== TLE1 TLE family member 1, transcriptional corepressor, Sus scrofa ==

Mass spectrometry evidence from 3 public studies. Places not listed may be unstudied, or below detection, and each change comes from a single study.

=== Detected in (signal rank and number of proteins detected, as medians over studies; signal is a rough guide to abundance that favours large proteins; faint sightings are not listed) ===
- pancreatic ductal organoids  rank 2800 of 8300 (1 study)
- liver  rank 2800 of 5600 (1 study)
- pancreas  rank 3000 of 6000 (1 study)